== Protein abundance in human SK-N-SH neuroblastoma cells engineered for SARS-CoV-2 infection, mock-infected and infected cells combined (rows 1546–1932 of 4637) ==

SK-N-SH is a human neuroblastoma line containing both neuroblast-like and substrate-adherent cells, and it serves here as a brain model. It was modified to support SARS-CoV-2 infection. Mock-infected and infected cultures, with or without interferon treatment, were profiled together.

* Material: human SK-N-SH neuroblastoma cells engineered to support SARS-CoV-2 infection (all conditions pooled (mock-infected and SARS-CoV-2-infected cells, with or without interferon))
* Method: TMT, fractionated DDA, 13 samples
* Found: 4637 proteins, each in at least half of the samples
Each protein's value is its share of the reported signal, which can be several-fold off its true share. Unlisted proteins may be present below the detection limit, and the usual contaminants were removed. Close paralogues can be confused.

EIF3M: 0.014%; SNX5: 0.014%; MRPS15: 0.014%; LAMP1: 0.014%; MRPL45: 0.014%; KLC2: 0.014%; MRPL38: 0.014%; HMGN4: 0.014%; ATP5IF1: 0.014%; GOLIM4: 0.014%; PMPCB: 0.014%; RRM1: 0.014%; CENPV: 0.014%; IMPA1: 0.014%; PPAT: 0.014%; WDR46: 0.014%; CTSS: 0.014%; LLPH: 0.014%; ZC3H14: 0.014%; GOLGA2: 0.014%; RAB3GAP1: 0.014%; ERLEC1: 0.014%.
WDR43: 0.014%; MRRF: 0.014%; MRPS23: 0.014%; PICALM: 0.013%; DNMT1: 0.013%; TIA1: 0.013%; CRYBG1: 0.013%; PRRC1: 0.013%; ARL8B: 0.013%; MRPL53: 0.013%; VPS28: 0.013%; CLIP1: 0.013%; ACSL4: 0.013%; MOV10: 0.013%; AHCTF1: 0.013%; CORO1A: 0.013%; RPS23: 0.013%; ASNS: 0.013%; NDUFA2: 0.013%; CBR3: 0.013%; EHD4: 0.013%; OXSR1: 0.013%.
AAMDC: 0.013%; ETHE1: 0.013%; ARHGAP17: 0.013%; RHOT2: 0.013%; ZNF638: 0.013%; MXRA7: 0.013%; GNL2: 0.013%; DCTN3: 0.013%; FECH: 0.013%; CTCF: 0.013%; UBFD1: 0.013%; NSDHL: 0.013%; PPP1R2/PPP1R2B: 0.013%; SMS: 0.013%; SNRNP40: 0.013%; ARGLU1: 0.013%; IAH1: 0.013%; COX6C: 0.013%; NCOA5: 0.013%; PUS7: 0.013%; CAPNS1: 0.013%; TRIP10: 0.013%.
WBP11: 0.013%; TSNAX: 0.013%; RAB2A: 0.013%; UMPS: 0.013%; STT3A: 0.013%; COA6: 0.013%; RBBP4: 0.013%; ROCK1: 0.013%; LIG1: 0.013%; NUDCD3: 0.013%; DIAPH1: 0.013%; SNAP23: 0.013%; ACOT13: 0.013%; PEX19/DCAF8: 0.013%; TXNDC17: 0.013%; POGZ: 0.013%; BIN1: 0.013%; IPO4: 0.013%; ME1: 0.013%; PRCP: 0.013%; APRT: 0.013%; ASPSCR1: 0.013%.
HIBADH: 0.013%; MRPL39: 0.013%; VAT1L: 0.013%; NOL7: 0.013%; RSF1: 0.013%; GALK1: 0.013%; NHERF1: 0.013%; BYSL: 0.013%; LGALS3BP: 0.013%; SNX9: 0.013%; COL18A1: 0.013%; ARL3: 0.013%; TMED10: 0.013%; DNPEP: 0.013%; ADI1: 0.013%; HEXA: 0.013%; BOD1L1: 0.013%; TMEM43: 0.013%; C19orf53: 0.012%; NPTN: 0.012%; POP1: 0.012%; CTSA: 0.012%.
PLCB3: 0.012%; PIH1D1: 0.012%; CDC73: 0.012%; NOP16: 0.012%; NUP54: 0.012%; MKI67: 0.012%; BRK1: 0.012%; PAFAH1B3: 0.012%; STK24: 0.012%; ARHGEF2: 0.012%; AFAP1: 0.012%; FAF2: 0.012%; AKR7A2: 0.012%; RBMS1: 0.012%; ATP1B1: 0.012%; SRSF11: 0.012%; UBE2O: 0.012%; UACA: 0.012%; GRIPAP1: 0.012%; NELFE: 0.012%; TMX1: 0.012%; GALE: 0.012%.
TAF15: 0.012%; HIP1: 0.012%; CFDP1: 0.012%; CPT2: 0.012%; MRPL43: 0.012%; PLAA: 0.012%; MCFD2: 0.012%; EDC3: 0.012%; SH3BP1: 0.012%; EIF3F: 0.012%; GNAI3: 0.012%; GAPVD1: 0.012%; YAP1: 0.012%; NECAP2: 0.012%; ISYNA1: 0.012%; MRPL2: 0.012%; GIT2: 0.012%; FNBP1L: 0.012%; NDUFA5: 0.012%; SNRPF: 0.012%; PTPN23: 0.012%; RING1: 0.012%.
RRP1B: 0.012%; AGA: 0.012%; CYFIP1: 0.012%; S100A4: 0.012%; ARF1/ARF3/ARF5: 0.012%; CPSF3: 0.012%; LSG1: 0.012%; TBL1XR1: 0.012%; BAX: 0.012%; NAT10: 0.012%; EDC4: 0.012%; CDK5RAP3: 0.012%; PRKAR2B: 0.012%; RAB18: 0.012%; PRRX1/PRRX2: 0.012%; RBM17: 0.012%; HEBP1: 0.012%; EHD2: 0.012%; LSM2: 0.012%; RFC4: 0.012%; RRP1: 0.012%; PRRC2A: 0.012%.
NDUFA10: 0.012%; NLN: 0.012%; MSI2: 0.012%; CD2AP: 0.012%; KRT18: 0.012%; AARSD1: 0.012%; CCN2: 0.012%; GBE1: 0.012%; CAPN1: 0.011%; DCPS: 0.011%; PSAT1: 0.011%; SMNDC1: 0.011%; WASL: 0.011%; PYCR1: 0.011%; TMA7/TMA7B: 0.011%; DRG1: 0.011%; EEF1A2: 0.011%; HBS1L: 0.011%; PRMT5: 0.011%; DNAJB6: 0.011%; RAB21: 0.011%; TOMM40: 0.011%.
LAMTOR1: 0.011%; LIG3: 0.011%; SEC23B: 0.011%; DIABLO: 0.011%; CBX8: 0.011%; MRPL19: 0.011%; THUMPD1: 0.011%; NEXN: 0.011%; RPS6KA3: 0.011%; GRN: 0.011%; IDH3G: 0.011%; SLC25A24: 0.011%; BMS1: 0.011%; PNPT1: 0.011%; SEPTIN8: 0.011%; EXOSC9: 0.011%; ARPIN: 0.011%; CORO7-PAM16: 0.011%; PCBD1: 0.011%; EPN1: 0.011%; DDX50: 0.011%; EHBP1L1: 0.011%.
PSMF1: 0.011%; NEU1: 0.011%; HDGFL3: 0.011%; APOOL: 0.011%; HACD3: 0.011%; SEC24D: 0.011%; ERAP1: 0.011%; GTF2F2: 0.011%; NFS1: 0.011%; PBRM1: 0.011%; LRRC40: 0.011%; H3C1/H3-4: 0.011%; DNM1: 0.011%; LZIC: 0.011%; HARS2: 0.011%; NUMB: 0.011%; RIPK2: 0.011%; SEC63: 0.011%; TMEM109: 0.011%; BPHL: 0.011%; HYPK: 0.011%; SCO1: 0.011%.
CCDC90B: 0.011%; NDUFAF2: 0.011%; GIPC1: 0.011%; FIS1: 0.011%; CEBPZ: 0.011%; FHL3: 0.011%; RFTN1: 0.011%; ADPRS: 0.011%; HSPA14: 0.011%; CSK: 0.011%; FDPS: 0.011%; GLB1: 0.011%; NEK9: 0.011%; PPM1A: 0.011%; DNTTIP2: 0.011%; ACSF2: 0.011%; BRD4: 0.011%; SELENOH: 0.011%; BCKDHA: 0.011%; RABGAP1: 0.011%; SPATS2L: 0.011%; RRP15: 0.011%.
ACADSB: 0.011%; CDC42BPB: 0.011%; POFUT1: 0.011%; HINT2: 0.011%; GBA1: 0.011%; NCAM1: 0.011%; LZTFL1: 0.011%; TES: 0.011%; TBRG4: 0.011%; CYB5R1: 0.011%; POLR1E: 0.011%; RPRD1B: 0.011%; MCRIP1: 0.011%; PPP1R8: 0.011%; RPL7L1: 0.011%; MRPL49: 0.011%; TIPRL: 0.01%; PHLDB1: 0.01%; HOOK3: 0.01%; HPCAL1/HPCA: 0.01%; PPP6C: 0.01%; DAPK3: 0.01%.
TXN2: 0.01%; NSA2: 0.01%; NOC3L: 0.01%; PCOLCE: 0.01%; GNPNAT1: 0.01%; RBM34: 0.01%; RRAS: 0.01%; NUCB2: 0.01%; BCCIP: 0.01%; UBE2Z: 0.01%; PNO1: 0.01%; POGLUT3: 0.01%; MRPL20: 0.01%; ABI1: 0.01%; MRPL13: 0.01%; GADD45GIP1: 0.01%; ZNF622: 0.01%; PRKACA: 0.01%; RNPS1: 0.01%; SRSF10/SRSF12: 0.01%; COX7C: 0.01%; PEX14: 0.01%.
M from Severe acute respiratory syndrome coronavirus 2: 0.01%; GSTM2/GSTM1: 0.01%; MAP1S: 0.01%; PPP3CA: 0.01%; TRIR: 0.01%; COPS3: 0.01%; MICAL1: 0.01%; COPS6: 0.01%; NDUFA9: 0.01%; SMARCA1: 0.01%; BLVRB: 0.01%; COA3: 0.01%; KANK2: 0.01%; MFAP1: 0.01%; TCAF1: 0.01%; FTL: 0.01%; ACTR10: 0.01%; PNPO: 0.01%; NCBP2: 0.01%; STX7: 0.01%; DNAAF10: 0.01%; GSTM3: 0.01%.
UFL1: 0.01%; LARP4: 0.01%; UBL5: 0.01%; PAXX: 0.01%; PFKL: 0.0099%; NDUFAB1: 0.0099%; GTF3C1: 0.0099%; TFB2M: 0.0099%; PRPS1: 0.0099%; IFT27: 0.0099%; MRPL3: 0.0099%; PAF1: 0.0098%; PLXNB2: 0.0098%; UBE2K: 0.0098%; BCAP29: 0.0098%; DUSP23: 0.0098%; PDIA5: 0.0098%; PAIP2: 0.0098%; PPP2R2A: 0.0098%; SRSF2: 0.0098%; NDUFA12: 0.0098%; PYM1: 0.0098%.
KDM3B: 0.0098%; NOC2L: 0.0098%; NDUFS6: 0.0097%; TMA16: 0.0097%; ATAD3B: 0.0097%; CNOT1: 0.0097%; MRPL27: 0.0097%; SMCHD1: 0.0097%; RPN2: 0.0097%; MOB1B/MOB1A: 0.0097%; ZC2HC1A: 0.0097%; CISD2: 0.0097%; MRI1: 0.0097%; ELP3: 0.0097%; CRKL: 0.0096%; MME: 0.0096%; MRPS31: 0.0096%; MACROD1: 0.0096%; CHERP: 0.0096%; ABLIM1: 0.0096%; ATXN10: 0.0096%; SNRPD1: 0.0096%.
PPP3R1: 0.0096%; WNK1: 0.0096%; MAPKAPK2: 0.0095%; CCDC93: 0.0095%; SRSF5: 0.0095%; BAG3: 0.0095%; PUM3: 0.0095%; SPTLC1: 0.0095%; NOVA2: 0.0095%; FLOT1: 0.0094%; CSTF1: 0.0094%; AGFG1: 0.0094%; LUC7L: 0.0094%.